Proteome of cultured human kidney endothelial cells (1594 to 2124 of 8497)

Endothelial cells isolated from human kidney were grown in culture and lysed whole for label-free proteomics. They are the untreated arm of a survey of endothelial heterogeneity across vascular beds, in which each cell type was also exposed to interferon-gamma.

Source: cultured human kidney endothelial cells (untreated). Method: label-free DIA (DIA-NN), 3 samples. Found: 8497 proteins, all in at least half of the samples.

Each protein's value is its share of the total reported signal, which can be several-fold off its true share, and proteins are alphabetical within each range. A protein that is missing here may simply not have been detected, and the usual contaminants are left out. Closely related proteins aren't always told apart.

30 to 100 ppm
- L-aminoadipate-semialdehyde dehydrogenase-phosphopantetheinyl transferase (AASDHPPT)
- Palmitoyl-protein thioesterase ABHD10, mitochondrial (ABHD10)
- Putative protein-lysine deacylase ABHD14B (ABHD14B)
- ABI gene family member 3 (ABI3)
- 3-ketoacyl-CoA thiolase, peroxisomal (ACAA1)
- Complex I assembly factor ACAD9, mitochondrial (ACAD9)
- Acetyl-CoA acetyltransferase, cytosolic (ACAT2)
- Golgi resident protein GCP60 (ACBD3)
- Lysosomal acid phosphatase (ACP2)
- Fatty acid CoA ligase Acsl3 (ACSL3)
- Long-chain-fatty-acid--CoA ligase 4 (ACSL4)
- Actin, alpha skeletal muscle (ACTA1)
- Actin-like protein 6A (ACTL6A)
- Acylphosphatase-1 (ACYP1)
- Adenosine deaminase (ADA)
- Disintegrin and metalloproteinase domain-containing protein 10 (ADAM10)
- A disintegrin and metalloproteinase with thrombospondin motifs 1 (ADAMTS1)
- Alpha-adducin (ADD1)
- Adenylosuccinate lyase (ADSL)
- Afadin (AFDN)
- Acylglycerol kinase, mitochondrial (AGK)
- Glycogen debranching enzyme (AGL)
- Alkyldihydroxyacetonephosphate synthase, peroxisomal (AGPS)
- Axin interactor, dorsalization-associated protein (AIDA)
- Apoptosis-inducing factor 1, mitochondrial (AIFM1)
- AH receptor-interacting protein (AIP)
- RAC-alpha serine/threonine-protein kinase (AKT1)
- Delta-1-pyrroline-5-carboxylate dehydrogenase, mitochondrial (ALDH4A1)
- Dolichyl-phosphate beta-glucosyltransferase (ALG5)
- AMP deaminase 2 (AMPD2)
- Rabankyrin-5 (ANKFY1)
- Anoctamin-10 (ANO10)
- Acidic leucine-rich nuclear phosphoprotein 32 family member E (ANP32E)
- AP-1 complex subunit gamma-1 (AP1G1)
- AP-3 complex subunit beta-1 (AP3B1)
- AP-3 complex subunit delta-1 (AP3D1)
- AP-3 complex subunit mu-1 (AP3M1)
- Acylamino-acid-releasing enzyme (APEH)
- ADP-ribosylation factor 5 (ARF5)
- AT-rich interactive domain-containing protein 1B (ARID1B)
- ADP-ribosylation factor-like protein 1 (ARL1)
- ADP-ribosylation factor-like protein 6-interacting protein 1 (ARL6IP1)
- ADP-ribosylation factor-like protein 8A (ARL8A)
- Damage-control phosphatase ARMT1 (ARMT1)
- Arpin (ARPIN)
- ATPase family AAA domain-containing protein 3A (ATAD3A)
- Sodium/potassium-transporting ATPase subunit beta-1 (ATP1B1)
- ATPase inhibitor, mitochondrial (ATP5IF1)
- ATP synthase peripheral stalk subunit F6, mitochondrial (ATP5PF)
- V-type proton ATPase subunit S1 (ATP6AP1)
- Renin receptor (ATP6AP2)
- V-type proton ATPase subunit C 1 (ATP6V1C1)
- Ataxin-10 (ATXN10)
- Late secretory pathway protein AVL9 homolog (AVL9)
- BAG family molecular chaperone regulator 3 (BAG3)
- Breast cancer anti-estrogen resistance protein 1 (BCAR1)
- Ribosome biogenesis protein BOP1 (BOP1)
- Bisphosphoglycerate mutase (BPGM)
- 3'(2'),5'-bisphosphate nucleotidase 1 (BPNT1)
- Ribosome biogenesis protein BRX1 homolog (BRIX1)
- UPF0696 protein C11orf68 (C11orf68)
- Uncharacterized protein C11orf98 (C11orf98)
- Calcium-binding protein 39 (CAB39)
- Calcium-binding protein 39-like (CAB39L/CAB39)
- Calcium/calmodulin-dependent protein kinase type II subunit delta (CAMK2D)
- Caspase-3 (CASP3)
- Core-binding factor subunit beta (CBFB)
- Cystathionine beta-synthase (CBS)
- Cell division cycle and apoptosis regulator protein 1 (CCAR1)
- Coiled-coil domain-containing protein 124 (CCDC124)
- Coiled-coil domain-containing protein 22 (CCDC22)
- Coiled-coil domain-containing protein 50 (CCDC50)
- T-complex protein 1 subunit zeta-2 (CCT6B)
- Leukocyte surface antigen CD47 (CD47)
- CD99 antigen (CD99)
- Centrosomal protein of 170 kDa (CEP170)
- Ceramide synthase 2 (CERS2)
- Cingulin-like protein 1 (CGNL1)
- MICOS complex subunit MIC19 (CHCHD3)
- Chromodomain-helicase-DNA-binding protein 4 (CHD4)
- Charged multivesicular body protein 1a (CHMP1A)
- Charged multivesicular body protein 4b (CHMP4B)
- Charged multivesicular body protein 5 (CHMP5)
- Carbohydrate sulfotransferase 14 (CHST14)
- Cytosolic iron-sulfur assembly component 2B (CIAO2B)
- Anamorsin (CIAPIN1)
- CDGSH iron-sulfur domain-containing protein 2 (CISD2)
- Cytoskeleton-associated protein 5 (CKAP5)
- Clathrin interactor 1 (CLINT1)
- Bis(monoacylglycero)phosphate synthase CLN5 (CLN5)
- Clusterin (CLU)
- N-acylneuraminate cytidylyltransferase (CMAS)
- CCHC-type zinc finger nucleic acid binding protein (CNBP)
- CB1 cannabinoid receptor-interacting protein 1 (CNRIP1)
- Cytochrome c oxidase assembly factor 3 homolog, mitochondrial (COA3)
- Collagen alpha-2(I) chain (COL1A2)
- Collagen alpha-1(IV) chain (COL4A1)
- Collagen alpha-1(V) chain (COL5A1)
- Catechol O-methyltransferase (COMT)
- COP9 signalosome complex subunit 3 (COPS3)
- COP9 signalosome complex subunit 4 (COPS4)
- COP9 signalosome complex subunit 6 (COPS6)
- COP9 signalosome complex subunit 7a (COPS7A)
- COP9 signalosome complex subunit 8 (COPS8)
- Cytochrome c oxidase copper chaperone (COX17)
- Copine-3 (CPNE3)
- Cleavage and polyadenylation specificity factor subunit 7 (CPSF7)
- Carnitine O-palmitoyltransferase 2, mitochondrial (CPT2)
- Crk-like protein (CRKL)
- Cartilage-associated protein (CRTAP)
- Lambda-crystallin homolog (CRYL1)
- Cleavage stimulation factor subunit 2 (CSTF2)
- Cullin-1 (CUL1)
- Cullin-2 (CUL2)
- Cullin-3 (CUL3)
- Cullin-4B (CUL4B)
- NADH-cytochrome b5 reductase 1 (CYB5R1)
- CYFIP-related Rac1 interactor B (CYRIB)
- Small ribosomal subunit protein mS29 (DAP3)
- DAZ-associated protein 1 (DAZAP1)
- Dephospho-CoA kinase domain-containing protein (DCAKD)
- mRNA-decapping enzyme 1A (DCP1A)
- mRNA-decapping enzyme 1B (DCP1B)
- m7GpppX diphosphatase (DCPS)
- Dynactin subunit 6 (DCTN6)
- N(G),N(G)-dimethylarginine dimethylaminohydrolase 1 (DDAH1)
- DNA damage-binding protein 2 (DDB2)
- Probable ATP-dependent RNA helicase DDX46 (DDX46)
- Probable ATP-dependent RNA helicase DDX6 (DDX6)
- 7-dehydrocholesterol reductase (DHCR7)
- Dehydrogenase/reductase SDR family member 7 (DHRS7)
- Protein diaphanous homolog 1 (DIAPH1)
- H/ACA ribonucleoprotein complex subunit DKC1 (DKC1)
- DnaJ homolog subfamily C member 13 (DNAJC13)
- DnaJ homolog subfamily C member 9 (DNAJC9)
- Deoxyribonuclease-2-alpha (DNASE2)
- Dedicator of cytokinesis protein 3 (DOCK3/DOCK4)
- Dedicator of cytokinesis protein 9 (DOCK9)
- Dipeptidyl peptidase 2 (DPP7)
- Dipeptidyl peptidase 9 (DPP9)
- Dr1-associated corepressor (DRAP1)
- Dual specificity protein phosphatase 3 (DUSP3)
- Deoxyuridine 5'-triphosphate nucleotidohydrolase, mitochondrial (DUT)
- Delta(3,5)-Delta(2,4)-dienoyl-CoA isomerase, mitochondrial (ECH1)
- Enoyl-CoA delta isomerase 1, mitochondrial (ECI1)
- Ephrin-B1 (EFNB1)
- Eukaryotic translation initiation factor 1A, X-chromosomal (EIF1AX)
- Eukaryotic translation initiation factor 2A (EIF2A)
- Translation initiation factor eIF2B subunit gamma (EIF2B3)
- Zinc phosphodiesterase ELAC protein 2 (ELAC2)
- Endoplasmic reticulum membrane protein complex subunit 7 (EMC7)
- Ribosomal RNA small subunit methyltransferase NEP1 (EMG1)
- Endonuclease domain-containing 1 protein (ENDOD1)
- Gamma-enolase (ENO2)
- Alpha-endosulfine (ENSA)
- Transcription and mRNA export factor ENY2 (ENY2)
- Epidermal growth factor receptor substrate 15-like 1 (EPS15L1)
- Erbin (ERBIN)
- Erlin-1 (ERLIN1)
- Erlin-2 (ERLIN2)
- Extended synaptotagmin-2 (ESYT2)
- Exocyst complex component 2 (EXOC2)
- Exocyst complex component 7 (EXOC7)
- Exosome complex component MTR3 (EXOSC6)
- FAS-associated factor 2 (FAF2)
- Oxaloacetate tautomerase FAHD2A, mitochondrial (FAHD2A)
- Protein FAM107B (FAM107B)
- Constitutive coactivator of PPAR-gamma-like protein 1 (FAM120A)
- Protein FAM98A (FAM98A)
- Fermitin family homolog 2 (FERMT2)
- FH1/FH2 domain-containing protein 1 (FHOD1)
- Pre-mRNA 3'-end-processing factor FIP1 (FIP1L1)
- Peptidyl-prolyl cis-trans isomerase FKBP14 (FKBP14)
- Peptidyl-prolyl cis-trans isomerase FKBP8 (FKBP8)
- Ketosamine-3-kinase (FN3KRP)
- Fibronectin type III domain-containing protein 3B (FNDC3B)
- pre-rRNA 2'-O-ribose RNA methyltransferase FTSJ3 (FTSJ3)
- N-acetylgalactosamine-6-sulfatase (GALNS)
- Polypeptide N-acetylgalactosaminyltransferase 1 (GALNT1)
- Guanidinoacetate N-methyltransferase (GAMT)
- Glutamine amidotransferase-like class 1 domain-containing protein 1 (GATD1)
- Glutaryl-CoA dehydrogenase, mitochondrial (GCDH)
- Glutamate--cysteine ligase regulatory subunit (GCLM)
- Elongation factor G, mitochondrial (GFM1)
- Glutamine--fructose-6-phosphate aminotransferase [isomerizing] 1 (GFPT1)
- GDP-L-fucose synthase (GFUS)
- Gamma-glutamylcyclotransferase (GGCT)
- Gamma-glutamyl hydrolase (GGH)
- GTPase IMAP family member 1 (GIMAP1)
- GTPase IMAP family member 7 (GIMAP7)
- GTPase IMAP family member 8 (GIMAP8)
- D-glucuronyl C5-epimerase (GLCE)
- Glia maturation factor beta (GMFB)
- Mannose-1-phosphate guanylyltransferase regulatory subunit alpha (GMPPA)
- Mannose-1-phosphate guanylyltransferase catalytic subunit beta (GMPPB)
- Guanine nucleotide-binding protein G(i) subunit alpha-3 (GNAI3)
- Guanine nucleotide-binding protein G(s) subunit alpha isoforms short (GNAS)
- Guanine nucleotide-binding protein-like 3 (GNL3)
- Golgin subfamily A member 2 (GOLGA2)
- Golgin subfamily B member 1 (GOLGB1)
- Vesicle transport protein GOT1B (GOLT1B)
- Glycerol-3-phosphate dehydrogenase, mitochondrial (GPD2)
- COP9 signalosome complex subunit 1 (GPS1)
- GRIP1-associated protein 1 (GRIPAP1)
- Glutamate-rich WD repeat-containing protein 1 (GRWD1)
- Eukaryotic peptide chain release factor GTP-binding subunit ERF3A (GSPT1/GSPT2)
- Eukaryotic peptide chain release factor GTP-binding subunit ERF3B (GSPT2)
- Glutathione S-transferase Mu 1 (GSTM1)
- General transcription factor II-I (GTF2I)
- GTP-binding protein 1 (GTPBP1)
- GTP-binding protein 4 (GTPBP4)
- GDH/6PGL endoplasmic bifunctional protein (H6PD)
- Hydroxyacyl-coenzyme A dehydrogenase, mitochondrial (HADH)
- Host cell factor 2 (HCFC2)
- Histone deacetylase 1 (HDAC1)
- E3 ubiquitin-protein ligase HECTD1 (HECTD1)
- Probable E3 ubiquitin-protein ligase HERC4 (HERC4)
- 3-hydroxyisobutyryl-CoA hydrolase, mitochondrial (HIBCH)
- HLA class I histocompatibility antigen, C alpha chain (HLA-C)
- GTPase HRas (HRAS)
- Isoleucine--tRNA ligase, mitochondrial (IARS2)
- Cation-independent mannose-6-phosphate receptor (IGF2R)
- Insulin-like growth factor-binding protein 4 (IGFBP4)
- Insulin-like growth factor-binding protein 7 (IGFBP7)
- Interleukin-6 receptor subunit beta (IL6ST)
- Ubiquitin-like protein ISG15 (ISG15)
- Isochorismatase domain-containing protein 1 (ISOC1)
- IST1 homolog (IST1)
- Integrin alpha-3 (ITGA3)
- Inositol 1,4,5-trisphosphate-gated calcium channel ITPR3 (ITPR3)
- Intersectin-1 (ITSN1)
- Tyrosine-protein kinase JAK1 (JAK1)
- Junctional adhesion molecule C (JAM3)
- Lysine-specific demethylase 5C (KDM5C)
- Kinesin-like protein KIF18B (KIF18B)
- Kinesin-like protein KIF1B (KIF1B)
- Importin subunit alpha-5 (KPNA1)
- Kinectin (KTN1)
- Ragulator complex protein LAMTOR3 (LAMTOR3)
- Glutathione S-transferase LANCL1 (LANCL1)
- LEM domain-containing protein 2 (LEMD2)
- LIM domain and actin-binding protein 1 (LIMA1)
- LIM and senescent cell antigen-like-containing domain protein 3 (LIMS3/LIMS4)
- Lon protease homolog, mitochondrial (LONP1)
- Lysophosphatidylcholine acyltransferase 2 (LPCAT2)
- Alpha-2-macroglobulin receptor-associated protein (LRPAP1)
- Leucine-rich repeat-containing protein 40 (LRRC40)
- Protein LSM12 (LSM12)
- U6 snRNA-associated Sm-like protein LSm8 (LSM8)
- Latent-transforming growth factor beta-binding protein 1 (LTBP1)
- Leucine zipper protein 1 (LUZP1)
- Dolichyl-diphosphooligosaccharide--protein glycosyltransferase subunit MAGT1 (MAGT1)
- Microtubule-associated protein RP/EB family member 2 (MAPRE2)
- Mitochondrial antiviral-signaling protein (MAVS)
- Muscleblind-like protein 1 (MBNL1)
- NADP-dependent malic enzyme (ME1)
- Protein MEMO1 (MEMO1)
- Methionine aminopeptidase 1 (METAP1)
- Alpha-1,6-mannosyl-glycoprotein 2-beta-N-acetylglucosaminyltransferase (MGAT2)
- Microsomal glutathione S-transferase 1 (MGST1)
- Multiple inositol polyphosphate phosphatase 1 (MINPP1)
- Malectin (MLEC)
- MOB-like protein phocein (MOB4)
- Large ribosomal subunit protein uL11m (MRPL11)
- Large ribosomal subunit protein uL22m (MRPL22)
- Large ribosomal subunit protein bL34m (MRPL34)
- Large ribosomal subunit protein mL37 (MRPL37)
- Large ribosomal subunit protein mL38 (MRPL38)
- Large ribosomal subunit protein mL41 (MRPL41)
- Large ribosomal subunit protein mL50 (MRPL50)
- Small ribosomal subunit protein uS11m (MRPS11)
- Large ribosomal subunit protein mL66 (MRPS18A)
- mRNA turnover protein 4 homolog (MRTO4)
- ATP synthase F(0) complex subunit 8 (MT-ATP8)
- Unconventional myosin-Ib (MYO1B)
- Unconventional myosin-Id (MYO1D)
- Unconventional myosin-Va (MYO5A)
- Unconventional myosin-VI (MYO6)
- N-alpha-acetyltransferase 10 (NAA10)
- Alpha-N-acetylglucosaminidase (NAGLU)
- Condensin complex subunit 1 (NCAPD2)
- Nuclear cap-binding protein subunit 1 (NCBP1)
- Neutral cholesterol ester hydrolase 1 (NCEH1)
- SH2/SH3 adapter protein NCK1 (NCK1)
- BOS complex subunit NCLN (NCLN)
- Nuclear receptor coactivator 5 (NCOA5)
- Nicastrin (NCSTN)
- Protein NDRG4 (NDRG4)
- NADH dehydrogenase [ubiquinone] 1 alpha subcomplex subunit 12 (NDUFA12)
- NADH dehydrogenase [ubiquinone] 1 alpha subcomplex subunit 5 (NDUFA5)
- NADH dehydrogenase [ubiquinone] 1 alpha subcomplex subunit 6 (NDUFA6)
- NADH dehydrogenase [ubiquinone] 1 alpha subcomplex subunit 7 (NDUFA7)
- NADH dehydrogenase [ubiquinone] 1 alpha subcomplex assembly factor 2 (NDUFAF2)
- NADH dehydrogenase [ubiquinone] 1 beta subcomplex subunit 2, mitochondrial (NDUFB2)
- NADH dehydrogenase [ubiquinone] 1 beta subcomplex subunit 4 (NDUFB4)
- NADH dehydrogenase [ubiquinone] 1 beta subcomplex subunit 6 (NDUFB6)
- NADH dehydrogenase [ubiquinone] iron-sulfur protein 2, mitochondrial (NDUFS2)
- NADH dehydrogenase [ubiquinone] iron-sulfur protein 5 (NDUFS5)
- Nectin-2 (NECTIN2)
- Nidogen-1 (NID1)
- Omega-amidase NIT2 (NIT2)
- BOS complex subunit NOMO1 (NOMO1/NOMO2)
- GTPase NRas (NRAS/HRAS/KRAS)
- Nardilysin (NRDC)
- Neuropilin-2 (NRP2)
- RNA cytosine C(5)-methyltransferase NSUN2 (NSUN2)
- N-terminal Xaa-Pro-Lys N-methyltransferase 1 (NTMT1)
- Bis(5'-nucleosyl)-tetraphosphatase [asymmetrical] (NUDT2)
- Diphosphoinositol polyphosphate phosphohydrolase 2 (NUDT4)
- Nuclear mitotic apparatus protein 1 (NUMA1)
- Protein numb homolog (NUMB)
- Nucleoporin Nup43 (NUP43)
- Nuclear pore complex protein Nup85 (NUP85)
- Nucleoredoxin (NXN)
- OCIA domain-containing protein 1 (OCIAD1)
- OCIA domain-containing protein 2 (OCIAD2)
- 2-oxoglutarate dehydrogenase complex component E1 (OGDH)
- UDP-N-acetylglucosamine--peptide N-acetylglucosaminyltransferase 110 kDa subunit (OGT)
- Oxysterol-binding protein 1 (OSBP)
- tRNA N6-adenosine threonylcarbamoyltransferase (OSGEP)
- Esterase OVCA2 (OVCA2)
- Succinyl-CoA:3-ketoacid coenzyme A transferase 1, mitochondrial (OXCT1)
- Prolyl 3-hydroxylase 3 (P3H3)
- Polyadenylate-binding protein-interacting protein 1 (PAIP1)
- Protein mono-ADP-ribosyltransferase PARP4 (PARP4)
- PAX3- and PAX7-binding protein 1 (PAXBP1)
- Pre-B-cell leukemia transcription factor-interacting protein 1 (PBXIP1)
- PEST proteolytic signal-containing nuclear protein (PCNP)
- Choline-phosphate cytidylyltransferase A (PCYT1A)
- Proline-, glutamic acid- and leucine-rich protein 1 (PELP1)
- Pescadillo homolog (PES1)
- Peroxisomal membrane protein 11B (PEX11B)
- Peroxisomal membrane protein PEX14 (PEX14)
- Prefoldin subunit 4 (PFDN4)
- Serine/threonine-protein phosphatase PGAM5, mitochondrial (PGAM5)
- Protein-glucosylgalactosylhydroxylysine glucosidase (PGGHG)
- Phosphatidylinositol-binding clathrin assembly protein (PICALM)
- Phosphatidylinositol 4-phosphate 3-kinase C2 domain-containing subunit alpha (PIK3C2A)
- Phosphatidylinositol transfer protein beta isoform (PITPNB)
- Serine/threonine-protein kinase N1 (PKN1)
- Tissue-type plasminogen activator (PLAT)
- 1-phosphatidylinositol 4,5-bisphosphate phosphodiesterase beta-3 (PLCB3)
- 5'-3' exonuclease PLD3 (PLD3)
- Plastin-1 (PLS1)
- Phosphomevalonate kinase (PMVK)
- GDP-fucose protein O-fucosyltransferase 1 (POFUT1)
- DNA-directed RNA polymerases I, II, and III subunit RPABC2 (POLR2F)
- NADPH--cytochrome P450 reductase (POR)
- POTE ankyrin domain family member I (POTEI/POTEJ/POTEKP)
- Peptidyl-prolyl cis-trans isomerase E (PPIE)
- Peptidyl-prolyl cis-trans isomerase F, mitochondrial (PPIF)
- Peptidyl-prolyl cis-trans isomerase H (PPIH)
- Protein phosphatase 3 catalytic subunit alpha (PPP3CA)
- Serine/threonine-protein phosphatase 4 regulatory subunit 1 (PPP4R1)
- Peptidylprolyl isomerase domain and WD repeat-containing protein 1 (PPWD1)
- Prolyl endopeptidase-like (PREPL)
- U4/U6 small nuclear ribonucleoprotein Prp3 (PRPF3)
- Ribose-phosphate pyrophosphokinase 2 (PRPS2/PRPS1)
- Proteasome subunit beta type-8 (PSMB8)
- 26S proteasome non-ATPase regulatory subunit 10 (PSMD10)
- 26S proteasome non-ATPase regulatory subunit 9 (PSMD9)
- Proteasome inhibitor PI31 subunit (PSMF1)
- Prostaglandin G/H synthase 1 (PTGS1)
- Tyrosine-protein phosphatase non-receptor type 1 (PTPN1)
- Tyrosine-protein phosphatase non-receptor type 11 (PTPN11)
- Tyrosine-protein phosphatase non-receptor type 14 (PTPN14)
- Receptor-type tyrosine-protein phosphatase beta (PTPRB)
- Peptidyl-tRNA hydrolase 2, mitochondrial (PTRH2)
- Putative peptidyl-tRNA hydrolase PTRHD1 (PTRHD1)
- Paxillin (PXN)
- Apoptosis-associated speck-like protein containing a CARD (PYCARD)
- Pyrroline-5-carboxylate reductase 1, mitochondrial (PYCR1)
- Glycogen phosphorylase, liver form (PYGL)
- Uncharacterized protein FLJ45252 (Q6ZSR9)
- Ras-related protein Rab-15 (RAB15)
- Ras-related protein Rab-27A (RAB27A)
- Ras-related protein Rab-35 (RAB35)
- Ras-related protein Rab-3D (RAB3D)
- Ras-related protein Rab-5A (RAB5A)
- Ras-related protein Rab-8A (RAB8A)
- Rab GTPase-activating protein 1 (RABGAP1)
- Geranylgeranyl transferase type-2 subunit alpha (RABGGTA)
- UV excision repair protein RAD23 homolog A (RAD23A)
- E3 SUMO-protein ligase RanBP2 (RANBP2)
- Ran-binding protein 6 (RANBP6)
- Ras-related protein Rap-2a (RAP2A/RAP2B/RAP2C)
- Ras-related protein Rap-2b (RAP2B)
- Histone-binding protein RBBP7 (RBBP7)
- RNA-binding protein 12 (RBM12)
- Splicing factor 45 (RBM17)
- RNA-binding protein 25 (RBM25)
- RNA-binding protein 4 (RBM4)
- RNA-binding protein 8A (RBM8A)
- RNA-binding motif, single-stranded-interacting protein 1 (RBMS1)
- E3 ubiquitin-protein ligase RBX1 (RBX1)
- E3 ubiquitin-protein ligase RNF213 (RNF213)
- Replication protein A 70 kDa DNA-binding subunit (RPA1)
- Small ribosomal subunit protein eS4, Y isoform 2 (RPS4Y2)
- Ras-related GTP-binding protein C (RRAGC)
- Ras-related protein R-Ras (RRAS)
- RRP12-like protein (RRP12)
- RNA 3'-terminal phosphate cyclase (RTCA)
- Phosphatidylinositol-3-phosphatase SAC1 (SACM1L)
- Spliceosome associated factor 3, U4/U6 recycling protein (SART3)
- Secretory carrier-associated membrane protein 3 (SCAMP3)
- Secretory carrier-associated membrane protein 4 (SCAMP4)
- Retinoid-inducible serine carboxypeptidase (SCPEP1)
- SEC23-interacting protein (SEC23IP)
- Protein transport protein Sec24A (SEC24A)
- Translocation protein SEC62 (SEC62)
- Translocation protein SEC63 homolog (SEC63)
- Selenoprotein H (SELENOH)
- Selenide, water dikinase 1 (SEPHS1)
- Splicing factor 3B subunit 4 (SF3B4)
- Splicing factor 3B subunit 5 (SF3B5)
- SH3 domain-binding protein 4 (SH3BP4)
- Sialate O-acetylesterase (SIAE)
- Signal-induced proliferation-associated protein 1 (SIPA1)
- Superkiller complex protein 3 (SKIC3)
- Superkiller complex protein 8 (SKIC8)
- Mitochondrial 2-oxoglutarate/malate carrier protein (SLC25A11)
- Choline transporter-like protein 2 (SLC44A2)
- SRA stem-loop-interacting RNA-binding protein, mitochondrial (SLIRP)
- STE20-like serine/threonine-protein kinase (SLK)
- Structural maintenance of chromosomes protein 1A (SMC1A)
- Essential MCU regulator, mitochondrial (SMDT1)
- Survival motor neuron protein (SMN1)
- Sphingomyelin phosphodiesterase (SMPD1)
- WD40 repeat-containing protein SMU1 (SMU1)
- U5 small nuclear ribonucleoprotein 40 kDa protein (SNRNP40)
- U2 small nuclear ribonucleoprotein B'' (SNRPB2)
- Small nuclear ribonucleoprotein F (SNRPF)
- SNW domain-containing protein 1 (SNW1)
- Sorting nexin-1 (SNX1)
- Sorting nexin-6 (SNX6)
- Protein SON (SON)
- Sorbin and SH3 domain-containing protein 2 (SORBS2)
- Vinexin (SORBS3)
- Spartin (SPART)
- Protein spinster homolog 1 (SPNS1)
- Signal peptide peptidase-like 2A (SPPL2A)
- Sepiapterin reductase (SPR)
- Serine palmitoyltransferase 1 (SPTLC1)
- Serine palmitoyltransferase 2 (SPTLC2)
- Signal recognition particle subunit SRP68 (SRP68)
- Signal recognition particle receptor subunit alpha (SRPRA)
- Signal recognition particle receptor subunit beta (SRPRB)
- Serine/arginine-rich splicing factor 4 (SRSF4)
- Serine/arginine-rich splicing factor 5 (SRSF5)
- FACT complex subunit SSRP1 (SSRP1)
- Stabilin-1 (STAB1)
- Serine/threonine-protein kinase 24 (STK24)
- Syntaxin-binding protein 3 (STXBP3)
- Succinate--CoA ligase [ADP-forming] subunit beta, mitochondrial (SUCLA2)
- Succinate--CoA ligase [GDP-forming] subunit beta, mitochondrial (SUCLG2)
- Extracellular sulfatase Sulf-2 (SULF2)
- Inactive C-alpha-formylglycine-generating enzyme 2 (SUMF2)
- Supervillin (SVIL)
- Nesprin-2 (SYNE2)
- Nesprin-3 (SYNE3)
- Synaptopodin (SYNPO)
- TATA-binding protein-associated factor 2N (TAF15)
- TBC1 domain family member 15 (TBC1D15)
- Tubulin-specific chaperone D (TBCD)
- TRPM8 channel-associated factor 2 (TCAF2)
- Transcription elongation regulator 1 (TCERG1)
- Very-long-chain enoyl-CoA reductase (TECR)
- Cytotoxic granule associated RNA binding protein TIA1 (TIA1)
- Mitochondrial import inner membrane translocase subunit Tim8 A (TIMM8A)
- Transketolase-like protein 2 (TKTL2)
- Transmembrane 9 superfamily member 2 (TM9SF2)
- Bax inhibitor 1 (TMBIM6)
- Calcium load-activated calcium channel (TMCO1)
- Transmembrane emp24 domain-containing protein 2 (TMED2)
- Transmembrane emp24 domain-containing protein 4 (TMED4)
- Transmembrane protein 11, mitochondrial (TMEM11)
- Protein kish-A (TMEM167A)
- Transmembrane protein 205 (TMEM205)
- Transmembrane protein 256 (TMEM256)
- Transportin-2 (TNPO2)
- Mitochondrial import receptor subunit TOM34 (TOMM34)
- Mitochondrial import receptor subunit TOM5 homolog (TOMM5)
- Mitochondrial import receptor subunit TOM70 (TOMM70)
- Tropomyosin alpha-1 chain (TPM1)
- Tropomyosin beta chain (TPM2)
- Tripeptidyl-peptidase 2 (TPP2)
- Nucleoprotein TPR (TPR)
- E3 ubiquitin-protein ligase TRIM22 (TRIM22)
- TRIO and F-actin-binding protein (TRIOBP)
- Cdc42-interacting protein 4 (TRIP10)
- Thyroid receptor-interacting protein 11 (TRIP11)
- Telomerase RNA component interacting RNase (TRIR)
- Tumor susceptibility gene 101 protein (TSG101)
- Thiosulfate sulfurtransferase (TST)
- Tubulin--tyrosine ligase-like protein 12 (TTLL12)
- Twinfilin-1 (TWF1)
- Twinfilin-2 (TWF2)
- Alpha-taxilin (TXLNA)
- Thioredoxin domain-containing protein 9 (TXNDC9)
- UDP-N-acetylhexosamine pyrophosphorylase (UAP1)
- Ubiquitin domain-containing protein UBFD1 (UBFD1)
- Ubiquitin-like protein 5 (UBL5)
- Ubiquitin-like domain-containing CTD phosphatase 1 (UBLCP1)
- Ubiquilin-1 (UBQLN1)
- Ubiquitin carboxyl-terminal hydrolase isozyme L5 (UCHL5)
- E3 ubiquitin-protein ligase UHRF2 (UHRF2)
- Protein unc-45 homolog A (UNC45A)
- Cytochrome b-c1 complex subunit 8 (UQCRQ)
- Ubiquitin-related modifier 1 (URM1)
- Ubiquitin carboxyl-terminal hydrolase 10 (USP10)
- Ubiquitin carboxyl-terminal hydrolase 39 (USP39)
- Ubiquitin carboxyl-terminal hydrolase 7 (USP7)
- Ubiquitin carboxyl-terminal hydrolase 9Y (USP9Y/USP9X)
- Utrophin (UTRN)
- Vesicle-associated membrane protein-associated protein B/C (VAPB)
- Guanine nucleotide exchange factor VAV2 (VAV2)
- Vitamin K epoxide reductase complex subunit 1-like protein 1 (VKORC1L1)
- Intermembrane lipid transfer protein VPS13C (VPS13C)
- Vacuolar protein sorting-associated protein 4A (VPS4A)
- Vacuolar protein sorting-associated protein 4B (VPS4B)
- Serine/threonine-protein kinase VRK1 (VRK1)
- Wolframin (WFS1)
- Serine/threonine-protein kinase WNK1 (WNK1)
- WW domain-containing transcription regulator protein 1 (WWTR1)
- 5'-3' exoribonuclease 2 (XRN2)
- Tyrosine-protein kinase Yes (YES1)
- Palmitoyltransferase ZDHHC13 (ZDHHC13)
- Zinc finger protein-like 1 (ZFPL1)
- Zinc finger RNA-binding protein (ZFR)
- CAAX prenyl protease 1 homolog (ZMPSTE24)
- Protein ZNRD2 (ZNRD2)